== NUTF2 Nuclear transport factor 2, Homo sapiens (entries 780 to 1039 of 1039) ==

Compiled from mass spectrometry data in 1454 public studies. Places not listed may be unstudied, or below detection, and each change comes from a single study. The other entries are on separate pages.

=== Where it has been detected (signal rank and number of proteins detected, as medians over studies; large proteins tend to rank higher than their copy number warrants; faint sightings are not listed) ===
- SCC-25 cells	no. 2000 of 3300 (1 study)
- trophectoderm-like cells	no. 3300 of 8600 (1 study)
- CaOV3 cells	no. 2500 of 5000 (1 study)
- K029A cells	no. 3000 of 6600 (1 study)
- craniopharyngioma	no. 2200 of 3600 (1 study)
- urothelial cells	no. 3200 of 7500 (1 study)
- urothelial cells (Homo sapiens with BK polyomavirus)	no. 3300 of 7500 (1 study)
- prostate cancer organoids	no. 3200 of 7100 (1 study)
- tumor	no. 3100 of 6200 (1 study)
- RH36 cells	no. 2500 of 4300 (1 study)
- SW480 and SW620 cells	no. 2400 of 3700 (1 study)
- HFF cells infected with parasites (Toxoplasma gondii with Homo sapiens)	no. 2500 of 4000 (1 study)
- Huh7 cells (Homo sapiens with MERS coronavirus)	no. 3300 of 6900 (1 study)
- renal proximal tubular epithelial cells	no. 3400 of 7500 (1 study)
- renal proximal tubular epithelial cells (Homo sapiens with BK polyomavirus)	no. 3400 of 7500 (1 study)
- B cells	no. 2700 of 4400 (2 studies, 960 to 4400)
- KBM-7 cells	no. 3500 of 7500 (1 study)
- Burkitt lymphoma tumor	no. 2800 of 4900 (1 study)
- proximal tubular epithelial cells	no. 3300 of 6400 (1 study)
- HLE-B3 cells	no. 2800 of 4600 (1 study)
- MEL202 R625G-DEG cells	no. 3700 of 7900 (1 study)
- ovarian clear cell carcinoma cells	no. 3300 of 6100 (1 study)
- KM12 cells	no. 3600 of 6700 (1 study)
- OV231 cells	no. 3700 of 7200 (1 study)
- embryoid bodies	no. 3900 of 7200 (1 study)
- HCCLM3 cells	no. 3500 of 5800 (1 study)
- synovial membrane	no. 4000 of 7000 (1 study)
- LM2 cells	no. 4100 of 7400 (1 study)
- KM12L4a cells	no. 3700 of 5600 (1 study)
- N/TERT-1 keratinocytes	no. 4100 of 6900 (1 study)
- PEO1 cells	no. 3900 of 6300 (1 study)
- fibroblasts (Homo sapiens with Human betaherpesvirus 5)	no. 4200 of 6900 (1 study)
- metastatic pancreatic ductal adenocarcinoma tumor	no. 4300 of 7000 (1 study)
- D283 Med cells	no. 5900 of 9600 (1 study)

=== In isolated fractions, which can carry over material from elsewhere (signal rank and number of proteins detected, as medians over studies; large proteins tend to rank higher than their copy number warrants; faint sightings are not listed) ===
- IMR-90 cells, soluble fraction	no. 57 of 7100 (1 study)
- LS1034 cells, culture medium	no. 91 of 5700 (1 study)
- urine, extracellular vesicles	no. 120 of 1500 (7 studies, 33 to 280)
- A549 cells, late endosomes (Homo sapiens with Influenza A virus)	no. 290 of 7200 (1 study)
- engineered vascular tissue, soluble extract	no. 350 of 8100 (1 study)
- pancreatic ductal adenocarcinoma cells, secretome	no. 220 of 3100 (1 study)
- Man-13 embryonic stem cells, culture medium	no. 200 of 2300 (1 study)
- glioblastoma cells, culture medium	no. 200 of 2400 (1 study)
- MHCCLM3 cells, extracellular vesicles	no. 170 of 1500 (1 study)
- BLaER1 cells, chromatin	no. 320 of 4800 (1 study)
- engineered vascular tissue, ECM-enriched extract (guanidine)	no. 460 of 7800 (1 study)
- HEK293 cells, cytosol	no. 320 of 3500 (1 study)
- T cells, extracellular vesicles	no. 130 of 560 (1 study)
- retina, extracellular vesicles	no. 210 of 1300 (1 study)
- breast cancer cell lines, culture medium	no. 230 of 1500 (1 study)
- HEK293F cells, cytosol	no. 320 of 2900 (1 study)
- tumoroids, culture medium	no. 170 of 760 (1 study)
- MIA PaCa-2 cells, culture medium	no. 320 of 2600 (2 studies, 300 to 340)
- SW480 cells, culture medium	no. 390 of 3700 (2 studies, 220 to 560)
- HCT116 cells, culture medium	no. 330 of 2400 (2 studies, 270 to 390)
- colorectal cancer organoids, culture medium	no. 420 of 3700 (1 study)
- C-33 A cells, cytoplasm	no. 330 of 2300 (1 study)
- fibroblasts, cytosol (Homo sapiens with Murine respirovirus)	no. 560 of 5900 (1 study)
- MIA PaCa-2 cells, soluble fraction	no. 320 of 2000 (1 study)
- Caco-2 cells, culture medium	no. 330 of 2100 (2 studies, 130 to 540)
- Expi293F cells, extracellular vesicles	no. 390 of 2900 (1 study)
- HaCaT cells, culture medium	no. 190 of 660 (1 study)
- fibroblasts, cytosol	no. 580 of 6100 (1 study)
- neuroblastoma tumoroids, culture medium	no. 260 of 1200 (1 study)
- MHCC97L cells, culture medium	no. 250 of 1100 (1 study)
- amniotic epithelial cells, culture medium	no. 230 of 890 (1 study)
- amniotic fluid, extracellular vesicles	no. 440 of 3400 (2 studies, 230 to 660)
- MHCC97L cells, extracellular vesicles	no. 300 of 1500 (1 study)
- LoVo cells, culture medium	no. 360 of 2100 (1 study)
- fetal cortex cerebroids, cellular CHAPS-soluble fraction	no. 410 of 2700 (1 study)
- COLO 205 cells, culture medium	no. 380 of 2200 (1 study)
- brain microvascular endothelial cells, culture medium	no. 340 of 1700 (1 study)
- iPSC-derived motor neurons, synaptosomes	no. 480 of 3300 (1 study)
- SiHa cells, cytoplasm	no. 390 of 2200 (1 study)
- foreskin fibroblasts, cytoplasm	no. 650 of 5900 (1 study)
- HD-MB03 cells, nucleus	no. 390 of 2200 (1 study)
- iPSC-derived astrocytes, culture medium	no. 480 of 3100 (1 study)
- myotubes, culture medium	no. 430 of 2500 (1 study)
- retina, lysis buffer extract	no. 580 of 4400 (1 study)
- HCT116 cells, cytoplasm	no. 490 of 3000 (2 studies, 290 to 690)
- THP-1 macrophages, culture medium	no. 320 of 1200 (1 study)
- THP-1 cells, culture medium	no. 410 of 2000 (1 study)
- frontal cortex, aggregate-depleted supernatant	no. 370 of 1500 (1 study)
- MIHA cells, extracellular vesicles	no. 410 of 1800 (1 study)
- U937 cells, culture medium	no. 460 of 2100 (1 study)
- MEG-01 cells, secretome	no. 480 of 2300 (1 study)
- dental pulp stem cells, culture medium	no. 500 of 2300 (1 study)
- HPDE cells, culture medium	no. 460 of 2000 (1 study)
- WI-26 fibroblasts, culture medium	no. 470 of 2000 (1 study)
- HS-5 cells, culture medium	no. 460 of 1900 (1 study)
- white matter, extracellular vesicles	no. 640 of 3500 (1 study)
- substantia nigra, neuromelanin granules	no. 460 of 1800 (1 study)
- iPSC-derived astrocytes, extracellular vesicles	no. 650 of 3600 (1 study)
- virions (Human betaherpesvirus 5 with Homo sapiens)	no. 570 of 2800 (1 study)
- A549 cells, early endosomes (Homo sapiens with Influenza A virus)	no. 950 of 7400 (1 study)
- HEK293 cells, culture medium	no. 570 of 2500 (1 study)
- bone marrow mesenchymal stromal cells, culture medium	no. 510 of 1900 (1 study)
- MCF-7 cells, extracellular vesicles	no. 570 of 2400 (2 studies, 560 to 580)
- seminal plasma, extracellular vesicles	no. 560 of 2200 (1 study)
- BxPC-3 cells, culture medium	no. 600 of 2600 (1 study)
- U2OS cells, mitochondria-enriched membranes	no. 740 of 3900 (1 study)
- MDA-MB-231 cells, sheddome supernatant	no. 540 of 2100 (1 study)
- umbilical vein endothelial cells, mitochondria (Homo sapiens with Acinetobacter baumannii)	no. 610 of 2600 (1 study)
- naive pluripotent stem cells, chromatin	no. 940 of 5600 (1 study)
- iPSC-derived astrocytes, extracellular vesicles (Homo sapiens with JC polyomavirus)	no. 750 of 3600 (1 study)
- breast adipose tissue, extracellular vesicles	no. 600 of 2300 (1 study)
- kidney organoids, cellular fraction	no. 810 of 4100 (1 study)
- HT-29 cells, culture medium	no. 600 of 2200 (1 study)
- HNSCC cell lines, culture medium	no. 710 of 3000 (1 study)
- PANC-1 cells, culture medium	no. 700 of 2800 (1 study)
- vascular smooth muscle cells, extracellular vesicles	no. 830 of 3900 (1 study)
- HEK293 cells, soluble fraction	no. 920 of 4300 (1 study)
- HCT116 cells, nucleus	no. 860 of 3500 (1 study)
- HEK293T cells, mitochondria	no. 800 of 2800 (1 study)
- hippocampus, lysis buffer extract	no. 1000 of 4300 (1 study)
- HCT116 cells, membranes	no. 970 of 3800 (1 study)
- BEAS-2B cells, cytoplasm	no. 990 of 3800 (1 study)
- lung cancer cell lines, culture medium	no. 1000 of 4100 (1 study)
- retina, RIPA buffer extract	no. 1100 of 4600 (1 study)
- 16HBE14o- cells, microvesicles (Homo sapiens with Mycobacteroides abscessus)	no. 1100 of 4500 (1 study)
- fibroblasts, mitochondria-enriched membranes	no. 900 of 3100 (1 study)
- IMR-90 cells, insoluble fraction	no. 1400 of 7300 (1 study)
- nasal epithelial cells, mucus	no. 1000 of 4000 (1 study)
- MDA-MB-231 cells, cytosol	no. 1100 of 4200 (1 study)
- colorectal cancer cell lines, culture medium	no. 1100 of 4100 (1 study)
- kidney organoids, extracellular matrix	no. 1000 of 3500 (1 study)
- pancreatic cancer cell lines, culture medium	no. 1100 of 4100 (1 study)
- HEK293 cells, nucleoplasm	no. 1100 of 4000 (1 study)
- bronchial epithelial cells, mucus	no. 1100 of 4000 (1 study)
- Jurkat cells, extracellular vesicles	no. 1200 of 4600 (1 study)
- HEK293T cells, extracellular vesicles	no. 1200 of 4200 (1 study)
- HEK293F cells, cytoplasm	no. 1700 of 5700 (1 study)
- angular gyrus, sarkosyl-insoluble fraction	no. 2200 of 7500 (1 study)

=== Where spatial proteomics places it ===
- cytosol	U2OS cells, HEK293 cells, SGBS adipocytes, SGBS preadipocytes, CFBE41o- cells, A549 cells

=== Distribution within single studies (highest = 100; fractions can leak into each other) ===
- haematopoietic and lymphoid cancer cell lines 100, pleura cancer cell lines 72, kidney cancer cell lines 59, large intestine cancer cell lines 55, down to esophagus cancer cell lines 30
- BT-20 cells 100, SUM149PT cells 86, MCF7 cells 74, HCC1143 cells 70, down to MDA-MB-157 cells 44
- Kasumi-1 cells 100, RS4;11 cells 100, PLB-985 cells 86, EOL-1 cells 75, down to MM6 cells 31
- TT cells 100, COR-L24 cells 72, KYSE-270 cells 22, SU.86.86 cells 16
- PL45 cells 100, MIA PaCa-2 cells 67, Hs 766T cells 59, AsPC-1 cells 34
- fractions of trophectoderm stem cells: extracellular vesicles 100, whole 36
- SNU-182 cells 100, Huh7 cells 91, SNU-387 cells 63, PH5CH hepatocytes 59, down to PLC/PRF/5 cells 24
- NCI-H2030 cells 100, SK-MEL-147 cells 91, NCI-H1975 cells 70, MCF7 cells 57, down to Jurkat cells 19
- SW1990 cells 100, HPAC cells 27, MIA PaCa-2 cells 26, PANC-1 cells 24, down to Panc 10.05 cells 18
- SNU-182 cells 100, Huh7 cells 91, PH5CM-LTb1 cells 69, PH5CH-LTm cells 67, down to PLC/PRF/5 cells 24
- SH-SY5Y cells 100, NBL-S cells 39, NLF cells 38
- pancreatic stellate cells 100, PANC-1 and stellate cell co-culture 62, PANC-1 cells 50
- SK-OV-3 cells 100, KURAMOCHI cells 85, OVSAHO cells 67, NIH:OVCAR-3 cells 66, down to CaOV3 cells 27
- fractions of neural stem cells: cytosol 100, whole 83, nucleus 29

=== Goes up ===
- doxycycline-induced EWSR1-FLI1 knockdown vs untreated [human A673 Ewing sarcoma cells with doxycycline-inducible EWSR1-FLI1 shRNA]: 1.7x (n=3)
- SARS-CoV-2 infection (24 h) vs mock [human Calu-3 cells]: 2.1x (n=3)
- hESC-macrophage engraftment vs no macrophages, day 3 [engineered cardiac microtissues from human embryonic stem cell-derived cardiomyocytes and fibroblasts]: 1.6x (n=7)
- day 43 vs day 0 of differentiation [human cerebral organoids derived from stem cells]: 1.6x (n=4)
- day 70 vs day 0 of differentiation [human cerebral organoids derived from stem cells]: 1.8x (n=4)
- day 120 vs day 0 of differentiation [human cerebral organoids derived from stem cells]: 1.8x (n=4)
- 1 µM Compound X (18 h) vs DMSO vehicle [primary human intrahepatic cholangiocytes grown in culture]: 1.6x (n=3)
- cortical organoids (IDMA medium) vs undifferentiated iPSCs [10-week cortical organoids differentiated from human induced pluripotent stem cells vs human induced pluripotent stem cells (UCLiOO017-A-1 line)]: 2.5x (n=3)
- cortical organoids (BrainPhys medium) vs undifferentiated iPSCs [10-week cortical organoids differentiated from human induced pluripotent stem cells vs human induced pluripotent stem cells (UCLiOO017-A-1 line)]: 2.2x (n=3)
- Barrett's esophagus vs normal esophagus [esophageal biopsies from humans]: 2.9x (n=5)
- doxycycline-induced EWSR1-FLI1 knockdown vs untreated [human EW-7 Ewing sarcoma cells with doxycycline-inducible EWSR1-FLI1 shRNA]: 1.8x (n=3)
- chloroquine vs untreated, both DDI2 knockout [human Hap1 cells]: 1.6x (n=2)
- SARS-CoV infection (48 h) vs mock [human Huh7 hepatoma cells]: 1.5x (n=3)
- 5 uM alpha-amanitin (24 h) vs DMSO control [secretome (conditioned medium) of human Huh-7 cells]: 1.5x (n=2)
- replicative senescent vs proliferative [NP-40-insoluble fraction of human IMR90 lung fibroblasts]: 1.7x (n=4)
- Inflachromene (5 days) vs untreated [proliferative early-passage human IMR90 lung fibroblasts]: 1.8x (n=3)
- day 1 vs day 0 of neuronal differentiation [H9 human embryonic stem cells differentiating into induced neurons by NGN2 induction]: 1.6x (n=2)
- day 2 vs day 0 of neuronal differentiation [H9 human embryonic stem cells differentiating into induced neurons by NGN2 induction]: 2x (n=2)
- day 4 vs day 0 of neuronal differentiation [H9 human embryonic stem cells differentiating into induced neurons by NGN2 induction]: 2.6x (n=2)
- day 6 vs day 0 of neuronal differentiation [H9 human embryonic stem cells differentiating into induced neurons by NGN2 induction]: 2.2x (n=2); this study has 5 more such comparisons
- 9 days of differentiation vs undifferentiated iPSCs [human iPSC-derived NGN2-induced glial-free excitatory neurons (igNeurons) differentiated from iPSCs]: 2x (n=3)
- day 40 neurons vs undifferentiated iPSCs [human iPSC-derived NGN2-induced glial-free excitatory neurons (igNeurons) differentiated from iPSCs]: 2.5x (n=3)
- day 7 of neuronal induction vs undifferentiated iPSCs [human iPSC-derived cells carrying doxycycline-inducible NGN2, cultured feeder-free]: 1.7x (n=3)
- day 60 vs day 5 of maturation, cTnC D65A mutant [human iPSC-derived cardiomyocytes]: 2.8x (n=3)
- day 17 of differentiation vs day 0 [human induced pluripotent stem cells differentiated into keratinocytes in culture]: 2.5x (n=5)
- day 10 of neuronal differentiation vs undifferentiated iPSCs [human KOLF2.1J iPSCs differentiated into neurons in culture]: 1.5x (n=5)
- ATP6V1E1 knockdown vs non-targeting control [lysosomes isolated by Lyso-IP from human K562 CRISPRi cells (total lysosomal extract)]: 1.4x (n=3)
- imatinib-resistant ImR vs parental K562, both drug-free [human K562 chronic myeloid leukemia cells and their imatinib-resistant derivative ImR]: 1.4x (n=4)
- chromophobe renal cell carcinoma tumour vs adjacent healthy kidney tissue [adjacent non-tumour kidney tissue from patients with chromophobe renal cell carcinoma]: 1.7x (n=10)
- day 34 vs day 22 of differentiation [kidney organoids differentiated from human induced pluripotent stem cells]: 2.1x (n=3)
- day 15 of differentiation vs day 0, wild type [human LUHMES cells differentiated towards neurons in culture]: 1.5x (n=3)
- palbociclib (7 days) vs DMSO, in serum-containing medium [human MDA-MB-231 breast cancer cells]: 1.3x (n=2)
- palbociclib (7 days) vs DMSO, serum-free medium for the last 24 h [human MDA-MB-231 breast cancer cells]: 1.5x (n=3)
- palbociclib (7 days) vs DMSO [serum-free culture medium of human MDA-MB-231 breast cancer cells]: 1.9x (n=3)
- formalin-fixed paraffin-embedded vs fresh frozen preservation [WHO grade I meningioma tumour tissue from patients]: 2.4x (n=8)
- IGF1 supplementation vs none, day 5 of differentiation [primary human myotubes differentiated in culture from skeletal muscle myoblasts in serum-free medium]: 1.7x (n=4)
- IGF1 supplementation vs none, day 10 of differentiation [primary human myotubes differentiated in culture from skeletal muscle myoblasts in serum-free medium]: 1.8x (n=4)
- day 10 vs day 1 of differentiation, with IGF1 [primary human myotubes differentiated in culture from skeletal muscle myoblasts in serum-free medium]: 1.7x (n=4)
- day 21 neural stem cells vs day 0 iPSCs [3D neural stem cell spheroids derived from human SBAD2 iPSCs by neural induction vs human SBAD2 induced pluripotent stem cells]: 1.7x (n=5)
- RMC-7977 (168 h) vs DMSO [human PANC-1 pancreatic cancer cells]: 1.7x (n=3)
- doxycycline-induced EWSR1-FLI1 knockdown vs untreated [human POE Ewing sarcoma cells with doxycycline-inducible EWSR1-FLI1 shRNA]: 1.6x (n=3)
- day 8 vs day 0 of neuronal induction, 2D culture [human ReNcell neural stem cells differentiated into neurons]: 1.4x (n=2)
- day 18 vs day 0 of neuronal induction, 2D culture [human ReNcell neural stem cells differentiated into neurons]: 1.5x (n=2)
- synovial sarcoma vs undifferentiated pleomorphic sarcoma [formalin-fixed paraffin-embedded soft tissue sarcoma tumours from patients]: 1.8x (n=8)
- MZ1-resistant vs parental [human SUM159 breast cancer cells]: 1.8x (n=4)
- SW620 vs SW480 cells [human SW620 colorectal adenocarcinoma cells vs human SW480 colorectal adenocarcinoma cells]: 1.6x (n=3)
- early-onset Alzheimer's disease vs age-matched cognitively unimpaired younger controls [post-mortem middle temporal lobe grey matter from human donors]: 3.2x (n=11)
- reconditioning with whole blood vs decellularized [tissue-engineered human veins]: 3x (n=15)

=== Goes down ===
- HIV-1 and SARS-CoV-2 co-infection vs mock [primary human brain astrocytes cultured from healthy cortical tissue]: 1.4x (n=3)
- rosiglitazone vs solvent control [adipocytes differentiated in culture from stromal vascular fraction cells of human subcutaneous adipose tissue]: 2.7x (n=7)
- neoplastic parenchyma vs histologically healthy acinar parenchyma [microdissected parenchymal regions of pancreas from pancreatic ductal adenocarcinoma patients]: 2x (n=9)
- filaggrin shRNA knockdown vs scrambled shRNA control [human HaCaT keratinocyte cells transduced with lentiviral shRNA]: 2.3x (n=4)
- serum-free substitute vs fetal bovine serum at seeding, 3 weeks culture [3D spheroids of primary human hepatocytes]: 1.6x (n=4)
- MG132 (from 2 h after infection) vs no MG132, in vaccinia virus infection at 12 h [human HFFF-TERT fibroblasts]: 1.4x (n=3)
- Torin2 (24 h) vs DMSO [human HMC3 microglial cells]: 1.7x (n=3)
- 50 µM mitragynine (24 h) vs DMSO vehicle [human HT-29 colorectal adenocarcinoma cells]: 1.8x (n=5)
- Ngn2-induced neurons (18 days) vs hiPSCs [human hiPSC-derived Ngn2-induced neurons vs human hiPSCs]: 5.8x (n=2)
- aneurysm tissue without thrombus vs control aorta [infrarenal abdominal aorta tissue from human adults]: 1.7x (n=5)
- day 5 vs day 3 of doxycycline-induced NGN3 differentiation [human NGN3-inducible iPSC-derived neurons (NGN3m line) differentiated in culture]: 1.7x (n=3)
- HSV-1 (MOI 1, 5 days) vs mock infection [human iPSC-derived (KOLF2.1J) neurons differentiated for 21 days]: 1.6x (n=3)
- day 7 of differentiation vs day 0 iPSCs [human Ff-I01 iPSCs differentiated into hepatocyte-like cells in 2D culture]: 1.4x (n=3)
- day 11 of differentiation vs day 0 iPSCs [human Ff-I01 iPSCs differentiated into hepatocyte-like cells in 2D culture]: 1.4x (n=3)
- day 13 of differentiation vs day 0 iPSCs [human Ff-I01 iPSCs differentiated into hepatocyte-like cells in 2D culture]: 1.5x (n=3)
- day 17 of differentiation vs day 0 iPSCs [human Ff-I01 iPSCs differentiated into hepatocyte-like cells in 2D culture]: 2x (n=2)
- day 21 of differentiation vs day 0 iPSCs [human Ff-I01 iPSCs differentiated into hepatocyte-like cells in 2D culture]: 1.6x (n=3)
- differentiation day 3 (72 h) vs proliferating myoblasts (day -1) [immortalized human KM155C25 skeletal muscle satellite cells]: 1.4x (n=3)
- differentiation day 4 (96 h) vs proliferating myoblasts (day -1) [immortalized human KM155C25 skeletal muscle satellite cells]: 1.5x (n=3)
- M2 macrophages vs monocytes [monocyte-derived myeloid cells from healthy human blood donors vs monocytes from healthy human blood donors]: 7.4x (n=3)
- co-culture with MDA-MB-231 cells (24 h, Transwell) vs culture alone [human MCF7 breast cancer cells]: 1.4x (n=3)
- co-culture with neural progenitor cells vs spheroids alone [human MCF-7 breast cancer cells FACS-sorted from 3D spheroids]: 1.7x (n=4)
- 3T3-L1A-derived extracellular vesicles (2 µg/ml, 48 h) vs untreated [human MCF-7 breast cancer cells]: 1.5x (n=9)
- 5 uM brequinar (24 h) vs DMSO [human PaTu-8902 pancreatic cancer cells]: 1.6x (n=3)
- 500 nM brequinar (7 days) vs DMSO [human PaTu-8902 pancreatic cancer cells]: 1.4x (n=3)
- PC3 prostate cancer cells vs benign RWPE-1 cells, both in MEM [human PC3 prostate cancer cells vs human RWPE-1 benign prostate epithelial cells]: 1.6x (n=3)
- day 18 vs day 0 of neuronal induction, 3D culture [human ReNcell neural stem cells differentiated into neurons]: 1.4x (n=2)
- 500 nM decitabine vs untreated [human SKOV3-IP1 ovarian cancer cells]: 1.6x (n=3)
- squamous cell carcinoma vs basal cell carcinoma [tumour interstitial fluid from human skin tumour biopsies]: 1.8x (n=7)
- temozolomide for 6 days vs untreated [human U251 glioblastoma cells under continuous temozolomide treatment]: 3.2x (n=5)
- temozolomide for 10 days vs untreated [human U251 glioblastoma cells under continuous temozolomide treatment]: 2.1x (n=5)
- CKD stage 3 vs healthy controls [urine of adult people]: 3.1x (n=6)
- CKD stage 5 vs healthy controls [urine of adult people]: 20x (n=6)
- CKD stage 5 vs CKD stage 1 [urine of adult people]: 11x (n=9)
- Crohn's disease vs healthy controls [urine of human adults]: 1.7x (n=50)
- Crohn's disease vs ulcerative colitis [urine of human adults]: 1.6x (n=50)

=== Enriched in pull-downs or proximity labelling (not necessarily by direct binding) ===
- TMEM192-3xHA vs TMEM192-2xFLAG IP, in parental cells [lysosome immunoprecipitations from human 293T cells expressing tagged TMEM192]: quantified only in PAR HA LysoIP (n=4)
- TMEM192-3xHA vs TMEM192-2xFLAG IP, in TECPR2 mutant cells [lysosome immunoprecipitations from human 293T cells expressing tagged TMEM192]: quantified only in MUT HA LysoIP (n=4)
- PSMA4-BirA* pull-down vs BirA* alone [streptavidin pull-downs from human HEK293T (Flp-In T-REx 293) cells with tetracycline-induced expression of the biotin ligase BirA*, grown with biotin]: 3.1x (n=4)
- PSMC2-BirA* pull-down vs BirA* alone [streptavidin pull-downs from human HEK293T (Flp-In T-REx 293) cells with tetracycline-induced expression of the biotin ligase BirA*, grown with biotin]: 8.2x (n=4)
- TLR7 probe vs IgG control [streptavidin pull-downs of cell-surface proximity-labelled human MEL562 melanoma cells]: quantified only in TLR7 probe (n=3)
- anti-SUMO2/3 IP vs control IgG IP, in wild-type cells [immunoprecipitates from human U2OS cells]: quantified only in WT SUMO2/3 IP (n=3)

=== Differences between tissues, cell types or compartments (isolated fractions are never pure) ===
- late vs early endosomes, infected without amphotericin B [Homo sapiens A549 cells]: 4.7x higher (n=3)
- density fraction 4 (endo-lysosomal-enriched EVs) vs fraction 1 (plasma membrane-enriched EVs) [extracellular vesicles isolated by density gradient from postmortem brain tissue of individuals with Alzheimer's disease]: 2.2x lower (n=8)
- density fraction 7 (mitochondria-enriched EVs) vs fraction 4 (endo-lysosomal-enriched EVs) [extracellular vesicles isolated by density gradient from postmortem brain tissue of individuals with Alzheimer's disease]: 1.9x lower (n=8)
- density fraction 8 vs fraction 1 [extracellular vesicles isolated by density gradient from postmortem brain tissue of individuals with Alzheimer's disease]: 6.9x lower (n=5)
- CAF secretome vs colorectal cancer cell secretome [Homo sapiens culture medium]: 1.4x lower (n=9)
- nucleus vs cytosol, resting cells [Homo sapiens CD4+ T cells]: 5.2x lower (n=3)
- membrane/organelle fraction vs cytosol, resting cells [Homo sapiens CD4+ T cells]: 4.3x lower (n=3)
- isolated cerebral vessels vs bulk cortical tissue [cortical brain tissue of healthy adult humans]: 3.9x lower (n=4)
- extracellular vesicles vs input CSF [Homo sapiens cerebrospinal fluid]: 2.1x lower (n=2, technical repeats)
- nucleus vs cytoplasm in mock-infected cells [Homo sapiens cultured cells]: 4.4x lower (n=4)
- fibroblasts vs embryonic stem cells [Homo sapiens]: 2.4x lower (n=3)
- nuclear fraction vs cytoplasmic fraction [Homo sapiens HEK293F cells]: 4.5x lower (n=4)
- microsomes vs cell lysate [human HEK293T cells expressing cleavable epitope-tagged REEP5]: 1.6x lower (n=3)
- KURAMOCHI vs CAOV3 cells [Homo sapiens]: 3x higher (n=6)
- CD44-negative GLAST-negative oligodendrocyte-like cells vs CD44-positive GLAST-positive astrocyte-like cells [sorted cells of the IDH1-mutant astrocytoma-derived line LGG275 after growth factor withdrawal]: 1.6x lower (n=3)
- nucleus vs whole cell input [human neural stem cells]: 2.5x lower (n=4)
- nucleus vs cytosol [human neural stem cells]: 3x lower (n=4)
- islets vs exocrine tissue, non-pregnant [Homo sapiens]: 1.8x lower (n=6)
- PC3 vs 22RV1 cells, both vehicle controls in full medium [Homo sapiens]: 1.7x lower (n=2)
- large extracellular vesicles vs cell lysate [human SW620 colorectal cancer cells]: 1.9x higher (n=3)
- extracellular vesicles vs whole cell lysate [Homo sapiens trophectoderm stem cells]: 2.5x higher (n=6)

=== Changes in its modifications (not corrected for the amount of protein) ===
- K55 acetylation (P61970): HDAC3 knockout with catalytically inactive HDAC3 vs wild type [human HAP1 cells]: 1.5x lower (n=3)
- K55 ubiquitylation (GlyGly on lysine) (P61970): atrial fibrillation vs sinus rhythm [left atrial appendage tissue of patients undergoing cardiac valve surgery]: 1.5x higher (n=3)